== acsl4a, long-chain-fatty-acid--CoA ligase, Danio rerio ==

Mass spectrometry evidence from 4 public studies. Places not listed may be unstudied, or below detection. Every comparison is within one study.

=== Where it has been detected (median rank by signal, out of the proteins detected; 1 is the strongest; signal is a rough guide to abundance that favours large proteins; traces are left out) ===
- sperm | no. 930 of 4700 (1 study)
- gastrointestinal tract | no. 700 of 1700 (1 study)
- PAC2 cells | no. 1800 of 6400 (1 study)
- liver | no. 3200 of 5200 (1 study)

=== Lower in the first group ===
- day 28 (late stationary phase) vs day 4 (early exponential phase), in zebrafish PAC2 embryonic cell line cultured cells: 2.3-fold (n=3)
- day 18 (early stationary phase) vs day 7 (mid-exponential phase), in zebrafish PAC2 embryonic cell line cultured cells: 3.2-fold (n=3)